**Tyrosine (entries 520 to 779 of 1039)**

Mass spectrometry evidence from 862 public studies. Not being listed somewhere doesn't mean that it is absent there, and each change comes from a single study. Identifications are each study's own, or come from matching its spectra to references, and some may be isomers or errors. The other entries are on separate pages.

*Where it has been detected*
blood serum (Mus musculus with Citrobacter portucalensis) [1 study]
urine (Mus musculus with Bacteroides thetaiotaomicron with Collinsella aerofaciens with Eubacterium rectale with Parabacteroides distasonis with Edwardsiella tarda) [1 study]
urine (Mus musculus with Bacteroides thetaiotaomicron with Collinsella aerofaciens with Eubacterium rectale with Parabacteroides distasonis with Edwardsiella tarda with Clostridium sporogenes) [1 study]
urine (Mus musculus with Bacteroides thetaiotaomicron) [1 study]
urine (Mus musculus with Anaerostipes sp.) [1 study]
urine (Mus musculus with Citrobacter portucalensis) [1 study]
blood plasma (Mus musculus with Plasmodium chabaudi) [1 study]
podocytes (Mus musculus) [1 study]
macrophages (Mus musculus with Homo sapiens) [1 study]
peritoneal macrophages (Mus musculus with Homo sapiens) [1 study]
stress erythroid progenitors (Mus musculus) [1 study]
red blood cells (Mus musculus) [1 study]
duodenum (Mus musculus) [1 study]
skeletal muscle (tibialis anterior) (Mus musculus) [1 study]
skeletal muscle (upper arm) (Mus musculus) [1 study]
4T1 cells (Mus musculus) [1 study]
cecum (Mus musculus with Escherichia coli) [1 study]
hematopoietic stem and progenitor cells (Mus musculus) [1 study]
tumor-infiltrating neutrophils (Mus musculus) [1 study]
cecum (Mus musculus with microbial community) [1 study]
intestinal epithelial cells (Mus musculus) [1 study]
Fh1fl/fl cells (Mus musculus) [1 study]
Fh1-/- cells (Mus musculus) [1 study]
kidney epithelial cells (Mus musculus) [1 study]
subcutaneous adipose tissue (Mus musculus) [1 study]
mesenchymal stem cells (Mus musculus) [1 study]
spleen B cells (Mus musculus) [1 study]
hypothalamus neurons (Mus musculus) [1 study]
tumor-associated myeloid cells (Mus musculus) [1 study]
blood CD8+ T cells (Mus musculus) [1 study]
spleen and lymph node CD8+ T cells (Mus musculus) [1 study]
cecal contents (Mus musculus with Eggerthella lenta) [1 study]
large intestine contents (Mus musculus) [1 study]
large intestine contents (Mus musculus with Eggerthella lenta) [1 study]
small intestine contents (Mus musculus with Eggerthella lenta) [1 study]
dorsal vagal complex (Mus musculus) [1 study]
choroid plexus (Mus musculus) [1 study]
peripheral blood mononuclear cells (Mus musculus) [1 study]
spleen macrophages (Mus musculus) [1 study]
liver macrophages (Mus musculus) [1 study]
dorsal root ganglion (Mus musculus) [1 study]
cultured kidney cells (Mus musculus) [1 study]
fetal heart (Mus musculus) [1 study]
HY19636 cells (Mus musculus) [1 study]
MEL cells (Mus musculus) [1 study]
erythroid progenitor cells (Mus musculus) [1 study]
brainstem (Mus musculus) [1 study]
embryonic liver (Mus musculus) [1 study]
embryonic cerebrospinal fluid (Mus musculus) [1 study]
colon mucosa (Mus musculus) [1 study]
extraocular muscle (Mus musculus) [1 study]
CAR-T cells (Mus musculus) [1 study]
CD8 CAR-T cells (Mus musculus) [1 study]
bladder (Mus musculus) [1 study]
pancreas (Mus musculus) [1 study]
thymus (Mus musculus) [1 study]
tongue (Mus musculus) [1 study]
stomach contents (Mus musculus) [1 study]
proximal small intestine contents (Mus musculus) [1 study]
mid small intestine contents (Mus musculus) [1 study]
distal small intestine contents (Mus musculus) [1 study]
white adipose tissue (Mus musculus) [1 study]
amygdala (Mus musculus) [1 study]
feces (Mus musculus with Limosilactobacillus reuteri) [1 study]
bronchoalveolar lavage fluid (Mus musculus) [1 study]
bone marrow-derived macrophages (Mus musculus with Escherichia coli) [1 study]
extensor digitorum longus muscle (Mus musculus) [1 study]
lung tumor-derived cell lines (Mus musculus) [1 study]
MPNST cell lines (Mus musculus) [1 study]
3T3-L1 cells (Mus musculus) [1 study]
HY15549 cells (Mus musculus) [1 study]
natural killer cells (Mus musculus) [1 study]
astrocytes (Mus musculus) [1 study]
portal vein plasma (Mus musculus) [1 study]
small cell lung cancer cells (Mus musculus) [1 study]
T cells (Mus musculus) [1 study]
splenic Tfh cells (Mus musculus) [1 study]
small intestine lumen (Mus sp.) [1 study]
large intestine lumen (Mus sp.) [1 study]
edible part (Musa acuminata) [1 study]
leaf (Nelumbo nucifera) [1 study]
leaf (Nicotiana benthamiana) [1 study]
leaf (Ocimum basilicum) [1 study]
edible part (Ocimum basilicum) [1 study]
whole body (Oncorhynchus mykiss) [1 study]
head (Oncorhynchus mykiss) [1 study]
tail muscle (Oncorhynchus mykiss) [1 study]
blood serum (Oncorhynchus mykiss) [1 study]
leaf (Origanum vulgare) [1 study]
dried herb (Origanum vulgare) [1 study]
ear (Oryctolagus cuniculus) [1 study]
skeletal muscle (Oryctolagus cuniculus) [1 study]
caryopsis (Oryza sativa) [1 study]
sake (Oryza sativa) [1 study]
seed (Oryza sativa) [1 study]
mixed tissues (Oryza sativa) [1 study]
whole plant (Oryza sativa) [1 study]
flag leaf (Oryza sativa) [1 study]
rumen fluid (Ovis aries) [1 study]
leaf (Panicum maximum) [1 study]
blood (Papio) [1 study]
coral (Pavona decussata) [1 study]
plant tissue (Perilla frutescens) [1 study]
fruit (Persea americana) [1 study]
plant tissue (Persicaria chinensis) [1 study]
dried herb (Petroselinum crispum) [1 study]
fruit (Phoenix dactylifera) [1 study]
plant tissue (Pinellia ternata) [1 study]
leaf (Piper) [1 study]
leaf (Piper methysticum) [1 study]
stem (Piper methysticum) [1 study]
seed (Pisum sativum) [1 study]
cultured cells (Plasmodium falciparum) [1 study]
infected red blood cells (Plasmodium falciparum) [1 study]
leaf (Populus tremula x Populus tremuloides) [1 study]
cultured cells (Porphyromonas gingivalis) [1 study]
gallbladder (Primates) [1 study]
cultured cells (Prochlorococcus marinus) [1 study]
cultured cells (Prochlorococcus marinus with Prochlorococcus phage P-SSP7) [1 study]
cultured cells (Pseudo-nitzschia multistriata) [1 study]
cultured cells (Pseudomonas aeruginosa) [1 study]
several tissues (Raphanus sativus) [1 study]
root (Raphanus sativus) [1 study]
cecal contents (Rattus norvegicus) [1 study]
duodenum (Rattus norvegicus) [1 study]
ileum (Rattus norvegicus) [1 study]
placenta (Rattus norvegicus) [1 study]
kidney cortex (Rattus norvegicus) [1 study]
kidney outer medulla (Rattus norvegicus) [1 study]
urine (Rattus norvegicus) [1 study]
amniotic fluid (Rattus norvegicus) [1 study]
retina (Rattus norvegicus) [1 study]
renal medulla (Rattus norvegicus) [1 study]
H9c2 cells (Rattus norvegicus) [1 study]
esophageal epithelium (Rattus norvegicus) [1 study]
gastrocnemius muscle (Rattus norvegicus) [1 study]
kidney (Rattus norvegicus) [1 study]
brown adipose tissue (Rattus norvegicus) [1 study]
white adipose tissue (Rattus norvegicus) [1 study]
cortex (Rattus norvegicus) [1 study]
skeletal muscle (vastus lateralis) (Rattus norvegicus) [1 study]
adrenal gland (Rattus norvegicus) [1 study]
colon (Rattus norvegicus) [1 study]
spleen (Rattus norvegicus) [1 study]
ovary (Rattus norvegicus) [1 study]
small intestine (Rattus norvegicus) [1 study]
vena cava (Rattus norvegicus) [1 study]
cerebrospinal fluid (Rattus norvegicus) [1 study]
cerebral cortex (Rattus norvegicus) [1 study]
mesenchymal stem cells (Rattus norvegicus) [1 study]
pelvic floor muscle (Rattus sp.) [1 study]
feces (Rhinoceros unicornis) [1 study]
fruit (Rubus idaeus) [1 study]
cultured cells (Ruegeria pomeroyi) [1 study]
yeast (Saccharomyces cerevisiae) [1 study]
mixed tissues (Sagittaria trifolia) [1 study]
cultured cells (Salmonella enterica subsp. enterica serovar Typhimurium) [1 study]
plant tissue (Schisandra chinensis) [1 study]
adult female worms (Schistosoma mansoni) [1 study]
cultured cells (Schizosaccharomyces pombe) [1 study]
plant tissue (Selaginella moellendorffii) [1 study]
cultured cells (Sinorhizobium meliloti) [1 study]
leaf (Sisymbrium officinale) [1 study]
herbarium specimen (Solanum) [1 study]
herbarium specimen (Solanum asperum) [1 study]
ovary (Solanum lycopersicum) [1 study]
tomato paste (Solanum lycopersicum) [1 study]
ketchup (Solanum lycopersicum) [1 study]
tomato (Solanum lycopersicum) [1 study]
seed (Solanum lycopersicum with Solanum pimpinellifolium) [1 study]
edible part (Solanum lycopersicum) [1 study]
herbarium specimen (Solanum pseudoquina) [1 study]
french fries (Solanum tuberosum) [1 study]
tuber (Solanum tuberosum) [1 study]
edible part (Solanum tuberosum) [1 study]
root (Sorghum bicolor) [1 study]
edible part (Spinacia oleracea) [1 study]
midgut contents (Spodoptera frugiperda) [1 study]
whole animal (Squamata) [1 study]
plant tissue (Stemona japonica) [1 study]
cultured cells (Streptococcus gordonii) [1 study]
cultured cells (Streptococcus oralis) [1 study]
pork muscle (Sus scrofa) [1 study]
skeletal muscle (Sus scrofa) [1 study]
feces (Sus scrofa) [1 study]
feces (Sus scrofa with Escherichia coli) [1 study]
liver (Sus scrofa) [1 study]
kidney perfusate (Sus scrofa) [1 study]
urine (Sus scrofa) [1 study]
algae extract (Synechococcus sp.) [1 study]
cultured cells (Synechocystis sp. PCC 6803) [1 study]
blood plasma (Tamiasciurus hudsonicus) [1 study]
larva (Tenebrio molitor) [1 study]
root (Thesium chinense) [1 study]
haustorium (Thesium chinense) [1 study]
spicy raw tuna (Thunnus) [1 study]
herb (Thymus vulgaris) [1 study]
several tissues (Triticum aestivum) [1 study]
bun (Triticum aestivum) [1 study]
grain (Triticum aestivum) [1 study]
wheat gluten food (Triticum aestivum) [1 study]
flag leaf (Triticum aestivum) [1 study]
flour (Triticum durum) [1 study]
grain (Triticum durum) [1 study]
cultured cells (Trypanosoma brucei brucei) [1 study]
cultured cells (Veillonella parvula) [1 study]
seed (Vigna angularis) [1 study]
cowpea seeds (Vigna unguiculata) [1 study]
seed (Vigna unguiculata) [1 study]
white wine (Vitis vinifera) [1 study]
grape (Vitis vinifera) [1 study]
green grape (Vitis vinifera) [1 study]
tadpole (Xenopus tropicalis) [1 study]
tail (Xenopus tropicalis) [1 study]
whole tadpole (Xenopus tropicalis) [1 study]
silage (Zea mays) [1 study]
grain (Zea mays) [1 study]
young ear (Zea mays) [1 study]
corn (Zea mays) [1 study]
corn-based feed (Zea mays) [1 study]
endosperm (Zea mays) [1 study]
leaf (Zea mays) [1 study]
leaf (Zea mays with Cochliobolus heterostrophus) [1 study]
shoot (Zea mays) [1 study]
edible part (Zea mays) [1 study]
algae (algae (species not stated)) [1 study]
gut (microbial community with Mus musculus) [1 study]
small intestine contents (microbial community with Mus musculus) [1 study]
cecal contents (microbial community with Mus musculus) [1 study]
gut microbiome culture (microbial community) [1 study]
soil (microbial community) [1 study]
feces (microbial community) [1 study]
sewage sludge (microbial community) [1 study]
vinegar (microbial community) [1 study]
feces (microbial community with Canis lupus) [1 study]
feces (microbial community with Felis chaus) [1 study]
feces (microbial community with Felis margarita) [1 study]
feces (microbial community with Gorilla gorilla) [1 study]
feces (microbial community with Hyaena hyaena) [1 study]
feces (microbial community with Hylobates lar) [1 study]
feces (microbial community with Mandrillus sphinx) [1 study]
feces (microbial community with Nasua nasua) [1 study]
feces (microbial community with Pan troglodytes) [1 study]
feces (microbial community with Panthera leo) [1 study]
feces (microbial community with Panthera pardus) [1 study]
feces (microbial community with Panthera tigris) [1 study]
feces (microbial community with Ursus arctos) [1 study]
feces (microbial community with Varecia variegata) [1 study]
eutrophic fishpond (microbial community) [1 study]
cereal vinegar sediment (microbial community) [1 study]
built environment surfaces (microbial community) [1 study]
stromatolite mat (microbial community) [1 study]
dental plaque (microbial community with Homo sapiens) [1 study]
open ocean surface seawater (microbial community) [1 study]
feces (microbial community with Canis lupus familiaris) [1 study]
small intestine lumen (microbial community with Homo sapiens) [1 study]
stool (microbial community with Homo sapiens) [1 study]
lake water (microbial community) [1 study]
open ocean seawater (microbial community) [1 study]
cultured cells (microbial community) [1 study]